# Trypanosoma cruzi TCDM_02234 – Uncharacterized protein

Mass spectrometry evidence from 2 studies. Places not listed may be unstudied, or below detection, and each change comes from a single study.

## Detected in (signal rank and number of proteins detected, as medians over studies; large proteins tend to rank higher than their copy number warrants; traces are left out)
cultured cells (Trypanosoma cruzi with Rattus norvegicus) — no. 1600 of 3100 (1 study)
cultured cells — no. 1900 of 3400 (2 studies, 1800 to 2000)

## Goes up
Trypanosoma cruzi Sylvio X10 metacyclic trypomastigotes purified from culture vs Trypanosoma cruzi Sylvio X10 epimastigotes from axenic culture; metacyclic trypomastigotes vs epimastigotes: 3.1× (n=4)
Trypanosoma cruzi Sylvio X10 cell culture-derived trypomastigotes from infected H9-C2 cardiomyocyte cultures vs Trypanosoma cruzi Sylvio X10 epimastigotes from axenic culture; cell-derived trypomastigotes vs epimastigotes: 3.8× (n=4)